Effect of p62-EGFP overexpression on the p62 co-immunoprecipitate in human HCT116 cells

Diploid HCT116 colon carcinoma cells transiently overexpressed either a p62-EGFP fusion or EGFP alone and were treated with DMSO. Both were immunoprecipitated with an anti-p62 antibody. p62 (SQSTM1) is an autophagy receptor that forms cytosolic bodies and accumulates in aneuploid cells. Comparing the two pull-downs shows which associated proteins increase when p62 is raised in otherwise diploid cells.

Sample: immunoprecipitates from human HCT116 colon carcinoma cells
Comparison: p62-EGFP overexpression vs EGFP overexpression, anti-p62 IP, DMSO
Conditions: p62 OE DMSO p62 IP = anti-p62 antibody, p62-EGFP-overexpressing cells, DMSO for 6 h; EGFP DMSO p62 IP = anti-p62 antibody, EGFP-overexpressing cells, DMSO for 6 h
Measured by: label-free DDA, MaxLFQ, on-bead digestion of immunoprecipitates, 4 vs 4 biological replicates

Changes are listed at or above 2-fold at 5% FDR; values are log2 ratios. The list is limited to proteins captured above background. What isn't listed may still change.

Of 246 proteins tested, 6 were higher and none lower in “p62 OE DMSO p62 IP” than in “EGFP DMSO p62 IP”.

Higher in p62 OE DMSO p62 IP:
Gene name	Description	Log2 fold change	Same direction in
DOCK7	Dedicator of cytokinesis protein 7	+3.6	3/3
SQSTM1	Sequestosome-1	+3.1	4/4
NIPSNAP1	Protein NipSnap homolog 1	+2.9	4/4
MRPL12	Large ribosomal subunit protein bL12m	+2.1	4/4
IMMT	MICOS complex subunit MIC60	+1.4	4/4
RPL18A	Large ribosomal subunit protein eL20	+1.2	4/4

The higher p62 recovery from overexpressing cells was accompanied by more of the mitochondrial proteins NIPSNAP1, MRPL12 and IMMT in the pull-down. This suggests that elevated p62 alone can bring in more mitochondrial proteins. Because the overexpressed construct is a fusion, part of the p62 signal comes from the transgene.